## BDH1 D-beta-hydroxybutyrate dehydrogenase, mitochondrial in Homo sapiens (entries 1 to 211 of 633)

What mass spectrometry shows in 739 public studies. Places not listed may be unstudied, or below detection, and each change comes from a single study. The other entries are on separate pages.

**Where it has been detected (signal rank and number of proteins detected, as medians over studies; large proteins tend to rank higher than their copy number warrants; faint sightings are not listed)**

  primary hepatocytes  rank 120 of 4900 (3 studies, 110 to 140)
  hepatocyte spheroids  rank 96 of 3200 (3 studies, 78 to 130)
  hepatocytes  rank 120 of 3500 (7 studies, 100 to 180)
  liver  rank 240 of 4700 (21 studies, middle half 190 to 290)
  left ventricle  rank 350 of 5000 (5 studies, 300 to 640)
  hippocampal graft (Homo sapiens with Mus musculus)  rank 450 of 7600 (1 study)
  prostate tumor orthograft (Homo sapiens with Mus musculus)  rank 330 of 3000 (1 study)
  interventricular septum  rank 480 of 5400 (1 study)
  left ventricle myocardium  rank 340 of 2700 (3 studies, 260 to 420)
  heart left ventricle  rank 380 of 3100 (5 studies, 260 to 620)
  liver spheroids  rank 430 of 3700 (2 studies, 200 to 670)
  intestinal organoid monolayers (Homo sapiens with microbial community)  rank 590 of 6300 (1 study)
  induced hepatocytes  rank 570 of 5900 (1 study)
  heart  rank 410 of 2800 (5 studies, 270 to 890)
  NCI-H660 cells  rank 760 of 9500 (1 study)
  left atrium  rank 590 of 5300 (1 study)
  kidney tubulointerstitium  rank 670 of 6800 (1 study)
  temporal cortex  rank 580 of 4800 (2 studies, 470 to 680)
  right ventricle myocardium  rank 430 of 2600 (1 study)
  metastatic pancreatic ductal adenocarcinoma tumor  rank 700 of 7000 (1 study)
  exocrine pancreas parenchyma  rank 660 of 5900 (1 study)
  colon goblet cells  rank 720 of 6800 (1 study)
  thyroid  rank 420 of 2200 (1 study)
  liver metastasis  rank 770 of 7000 (1 study)
  prefrontal cortex  rank 660 of 5000 (2 studies, 650 to 660)
  right atrium  rank 700 of 5200 (2 studies, 640 to 770)
  occipital artery  rank 640 of 4200 (1 study)
  LS180 cells  rank 1100 of 11000 (1 study)
  NCI-H292 cells  rank 460 of 2000 (1 study)
  skin tumor  rank 820 of 6500 (1 study)
  colorectal adenoma  rank 730 of 5200 (2 studies, 680 to 780)
  kidney cortex  rank 710 of 4600 (2 studies, 550 to 870)
  patient-derived tumoroids  rank 850 of 6600 (1 study)
  NUGC-4 cells  rank 510 of 2300 (1 study)
  endometrium  rank 670 of 4000 (1 study)
  organotypic epidermis  rank 880 of 6700 (1 study)
  KYSE-270 cells  rank 1000 of 8300 (1 study)
  CD4+ CAR-T cells  rank 800 of 5100 (1 study)
  bile duct  rank 760 of 4600 (1 study)
  sensorimotor cortex  rank 640 of 3200 (1 study)
  SW1463 cells  rank 1100 of 8600 (1 study)
  glioblastoma stem cells  rank 620 of 2900 (2 studies, 520 to 730)
  dentate gyrus  rank 800 of 4900 (1 study)
  brain  rank 800 of 4700 (5 studies, 310 to 2600)
  amygdala  rank 490 of 1700 (1 study)
  parietal cortex  rank 740 of 3700 (1 study)
  middle temporal gyrus  rank 720 of 3200 (1 study)
  CD8+ T cells  rank 680 of 2900 (1 study)
  soleus muscle  rank 860 of 4700 (2 studies, 420 to 1300)
  jejunal enterocytes  rank 990 of 6200 (1 study)
  cerebral cortex  rank 960 of 5500 (5 studies, 370 to 1100)
  thoracic aorta  rank 1100 of 6800 (1 study)
  glioma stem cells  rank 1100 of 7000 (3 studies, 1100 to 5400)
  premotor cortex  rank 820 of 3700 (1 study)
  Merkel cell carcinoma xenograft tumor (Homo sapiens with Mus musculus)  rank 1400 of 11000 (1 study)
  temporal artery  rank 880 of 4200 (1 study)
  occipital cortex  rank 840 of 3800 (1 study)
  colon mucosa  rank 830 of 3700 (4 studies, 490 to 1000)
  SK-MEL-239 cells  rank 930 of 4700 (1 study)
  myocardium  rank 730 of 2800 (1 study)
  transplanted colon organoids  rank 940 of 4700 (1 study)
  MKN45 cells  rank 680 of 2400 (1 study)
  LNCaP cells  rank 1100 of 6000 (7 studies, 300 to 2200)
  CD4+ T cells  rank 1200 of 7700 (3 studies, 400 to 1900)
  PEO1 cells  rank 1100 of 6300 (1 study)
  prostate cancer cells  rank 1300 of 8400 (2 studies, 580 to 2000)
  temporal lobe  rank 880 of 3800 (1 study)
  brainstem  rank 910 of 4000 (1 study)
  LS174T cells  rank 1100 of 6000 (1 study)
  colon  rank 960 of 4300 (8 studies, middle half 790 to 970)
  entorhinal cortex  rank 1000 of 4800 (1 study)
  GP2d cells  rank 1200 of 6200 (1 study)
  frontal cortex  rank 930 of 3900 (4 studies, 590 to 1300)
  Purkinje cells  rank 870 of 3400 (1 study)
  T47D cells  rank 920 of 3800 (7 studies, 520 to 1200)
  CD8+ CAR-T cells  rank 1200 of 6400 (1 study)
  KM12L4a cells  rank 1200 of 5600 (1 study)
  MCF7-TR cells  rank 860 of 3100 (1 study)
  Ishikawa cells  rank 1100 of 5400 (2 studies, 1100 to 1200)
  intestine  rank 800 of 2600 (1 study)
  jejunal mucosa  rank 1300 of 6400 (1 study)
  rectal cancer  rank 1000 of 4000 (1 study)
  peripheral blood AML blasts  rank 1200 of 5500 (1 study)
  22Rv1 cells  rank 1200 of 5100 (6 studies, 290 to 3000)
  SU.86.86 cells  rank 1500 of 7900 (1 study)
  OVSAHO cells  rank 1200 of 5000 (1 study)
  peripheral blood leukemia cells  rank 1200 of 5600 (3 studies, 1200 to 1900)
  cerebellum  rank 1000 of 3700 (5 studies, 450 to 1400)
  substantia nigra  rank 950 of 3200 (4 studies, 600 to 1000)
  BT-474 cells  rank 1500 of 7700 (2 studies, 700 to 2200)
  HCC1937 cells  rank 1100 of 4100 (1 study)
  KM12SM cells  rank 1400 of 6700 (1 study)
  skeletal muscle  rank 810 of 2300 (14 studies, middle half 740 to 1200)
  Calu-3 cells  rank 1500 of 7400 (2 studies, 1400 to 1600)
  AML cells  rank 1300 of 6000 (3 studies, 1200 to 1400)
  HMy2.C1R cells  rank 1500 of 7700 (1 study)
  AML blasts  rank 1300 of 5800 (2 studies, 1000 to 1600)
  kidney  rank 1000 of 3600 (6 studies, 730 to 1300)
  meninges  rank 860 of 2400 (1 study)
  skin organoid epidermis  rank 1500 of 7100 (1 study)
  right atrial appendage  rank 1100 of 3900 (1 study)
  liver microtissues  rank 650 of 1300 (1 study)
  proximal tubular epithelial cells  rank 1400 of 6400 (1 study)
  leukemic stem/progenitor cells  rank 1600 of 7800 (1 study)
  HL-60 cells  rank 1300 of 5400 (5 studies, 1200 to 3200)
  RMG-1 cells  rank 920 of 2500 (1 study)
  pelvis bone marrow  rank 1400 of 5500 (1 study)
  iPSC-derived microglia  rank 1500 of 6500 (3 studies, 600 to 2000)
  CA1 region of hippocampus  rank 1300 of 5300 (1 study)
  kidney tubules  rank 1300 of 5000 (1 study)
  white matter  rank 1000 of 3100 (4 studies, 430 to 1600)
  Kasumi-1 cells  rank 1400 of 5200 (2 studies, 760 to 2000)
  Calu-3 cells (Homo sapiens with Severe acute respiratory syndrome coronavirus 2)  rank 1600 of 7400 (4 studies, 1400 to 4500)
  enteroids  rank 1500 of 6300 (1 study)
  TEX cells  rank 1600 of 6800 (1 study)
  acute myeloid leukemia cells  rank 1300 of 4300 (1 study)
  WaGa cells (Homo sapiens with Merkel cell polyomavirus)  rank 1300 of 4200 (1 study)
  proximal colon  rank 780 of 1600 (1 study)
  RPMI-8226 cells  rank 1600 of 6200 (2 studies, 1200 to 2000)
  intestinal epithelial cell monolayers  rank 1500 of 5500 (1 study)
  sputum  rank 1000 of 2600 (1 study)
  MCF7 cells  rank 1400 of 4700 (25 studies, middle half 1100 to 1800)
  hippocampus  rank 1300 of 4200 (3 studies, 1100 to 1400)
  MM.1S cells  rank 1500 of 5600 (8 studies, middle half 1100 to 2500)
  VCaP cells  rank 1600 of 6300 (2 studies, 1400 to 1800)
  KURAMOCHI cells  rank 1500 of 5100 (1 study)
  OCI-AML2 cells  rank 1500 of 5200 (2 studies, 1200 to 1800)
  colon organoids  rank 1500 of 5400 (2 studies, 1400 to 1700)
  thyroid gland  rank 1300 of 4100 (2 studies, 1100 to 1600)
  MUTZ-3 cells  rank 1300 of 4200 (1 study)
  HT-29 cells  rank 1900 of 8300 (4 studies, 1100 to 2500)
  lymphoblastoid cells  rank 1300 of 3600 (2 studies, 1100 to 1400)
  BT-20 cells  rank 1600 of 6000 (2 studies, 1500 to 1700)
  RKO cells  rank 1500 of 5200 (9 studies, middle half 1500 to 1900)
  microglia  rank 1800 of 7200 (1 study)
  left atrial appendage  rank 990 of 2200 (1 study)
  colorectal tumor  rank 1400 of 4000 (5 studies, 930 to 1600)
  skeletal muscle fibers  rank 950 of 2000 (4 studies, 480 to 1100)
  craniopharyngioma  rank 1600 of 5300 (1 study)
  N/TERT-1 keratinocytes  rank 1800 of 6900 (1 study)
  143B cells  rank 1400 of 4500 (1 study)
  esophagus  rank 1500 of 4600 (4 studies, 1200 to 2300)
  ME-1 cells  rank 1600 of 5800 (1 study)
  prostate cancer organoids  rank 1800 of 7100 (1 study)
  prostate  rank 1500 of 4700 (2 studies, 1100 to 1900)
  mobilized peripheral blood CD34+ cells  rank 2000 of 8300 (1 study)
  MCF10A cells  rank 1600 of 5600 (7 studies, 390 to 2800)
  terminal ileum  rank 850 of 1500 (1 study)
  iPSC-derived cardioids  rank 1500 of 4600 (1 study)
  vertebra bone marrow  rank 1600 of 5400 (1 study)
  naive T cells  rank 1600 of 5400 (1 study)
  LP-1 cells  rank 2000 of 8100 (1 study)
  medulla oblongata  rank 1200 of 2900 (1 study)
  pancreatic stroma  rank 1600 of 5300 (1 study)
  distal colon  rank 900 of 1600 (1 study)
  SK-MEL-28 cells  rank 2400 of 11000 (1 study)
  SK-MEL-2 cells  rank 1800 of 6600 (1 study)
  intermediate monocytes  rank 1500 of 4100 (1 study)
  IMR-32 cells  rank 1300 of 3200 (1 study)
  MKL-1 cells (Homo sapiens with Merkel cell polyomavirus)  rank 1500 of 3900 (1 study)
  EOL-1 cells  rank 1800 of 5900 (1 study)
  motor cortex  rank 1300 of 3000 (1 study)
  jejunal enteroids  rank 1900 of 6700 (1 study)
  PeTa cells  rank 1400 of 3700 (1 study)
  KM12 cells  rank 1800 of 5500 (2 studies, 1700 to 1800)
  gastric cancer cell lines  rank 2100 of 7500 (1 study)
  muscle-tendon tissue  rank 1300 of 3000 (1 study)
  adipocytes  rank 1300 of 3000 (1 study)
  blood neutrophils  rank 1500 of 4000 (7 studies, 350 to 2300)
  OVCAR-3 cells  rank 2200 of 8700 (2 studies, 880 to 3600)
  SW480 cells  rank 2100 of 7400 (6 studies, 830 to 3700)
  perirhinal cortex  rank 1700 of 4900 (1 study)
  ileum  rank 1500 of 3500 (1 study)
  pancreatic duct-like organoids  rank 1600 of 4200 (1 study)
  SaOS-2 cells  rank 1800 of 5400 (2 studies, 1500 to 2200)
  CD34+ bone marrow cells  rank 1600 of 4100 (1 study)
  SW620 cells  rank 2100 of 6800 (3 studies, 2000 to 2700)
  type 1 skeletal muscle fibers  rank 1100 of 1900 (1 study)
  KM12C cells  rank 2100 of 6800 (1 study)
  iPSC-derived macrophages  rank 1700 of 4500 (4 studies, 850 to 3000)
  iPSC-derived cardiomyocytes  rank 1900 of 6000 (7 studies, 1500 to 3900)
  cerebellar cortex  rank 970 of 1500 (1 study)
  HepaRG cells  rank 1100 of 2000 (2 studies, 1100 to 1200)
  retinal pigment epithelium  rank 2200 of 7100 (1 study)
  pancreas  rank 2000 of 6200 (3 studies, 1500 to 2700)
  BE(2)-C cells  rank 2200 of 7400 (1 study)
  hepatocyte-like cells  rank 1500 of 3300 (1 study)
  PL-21 cells  rank 2000 of 5700 (1 study)
  exocrine pancreas  rank 2000 of 5800 (2 studies, 1700 to 2200)
  NUGC cells  rank 1200 of 2200 (1 study)
  air-liquid interface bronchial epithelial cultures (Homo sapiens with Rhinovirus C)  rank 1200 of 1900 (1 study)
  PSN1 cells  rank 2500 of 8900 (1 study)
  skin  rank 1800 of 4700 (5 studies, 1600 to 2800)
  olfactory bulb  rank 1500 of 3000 (2 studies, 1200 to 1700)
  AMO-1 cells  rank 1900 of 5300 (1 study)
  OE19 cells  rank 1500 of 3200 (1 study)
  glioblastoma primary cells  rank 1500 of 3200 (1 study)
  high-grade glioma  rank 1800 of 4600 (1 study)
  THP-1 cells (Homo sapiens with Semliki Forest virus)  rank 1900 of 4900 (1 study)
  NALM-6 cells  rank 2400 of 8100 (1 study)
  Caco-2 cells  rank 1900 of 4900 (4 studies, 840 to 2500)
  MV4-11 cells  rank 2100 of 6300 (6 studies, 1300 to 2800)
  mammary xenograft tumor (Homo sapiens with Mus musculus)  rank 2400 of 8100 (1 study)
  iPSC-derived neurons  rank 2200 of 6900 (3 studies, 1800 to 3200)
  ovarian carcinoma  rank 1800 of 4400 (1 study)
  sperm  rank 1900 of 5000 (5 studies, 1400 to 3100)
  HK-2 cells  rank 1800 of 4600 (2 studies, 1500 to 2200)
  HPAF-II cells  rank 1400 of 2700 (3 studies, 730 to 1600)
  COR-L24 cells  rank 2500 of 8500 (1 study)
  BT12 cells  rank 1300 of 2400 (1 study)
  memory T cells  rank 2000 of 5500 (1 study)